== SAOUHSC_00995 (Putative acetyltransferase SAOUHSC_00995) in Staphylococcus aureus [P0A0M9] ==

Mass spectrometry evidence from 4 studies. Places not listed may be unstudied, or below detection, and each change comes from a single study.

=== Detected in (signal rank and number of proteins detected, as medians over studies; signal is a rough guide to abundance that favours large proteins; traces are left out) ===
- cultured cells | #1100 of 1600 (3 studies, 880 to 1100)

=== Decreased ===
- Staphylococcus aureus USA300 JE2 strains grown in Mueller-Hinton broth | monensin-resistant mutant 2 vs susceptible parent strain | 1.5× (n=2)
- Staphylococcus aureus USA300 JE2 strains grown in Mueller-Hinton broth | monensin-resistant mutant 3 vs susceptible parent strain | 1.7× (n=2)
- Staphylococcus aureus USA300 JE2 strains grown in Mueller-Hinton broth | monensin-resistant mutant 4 vs susceptible parent strain | 1.5× (n=2)
- Staphylococcus aureus NCTC 8325 cultures in exponential growth phase | 3.13 µM I16 vs DMSO, exponential phase | 2.9× (n=3)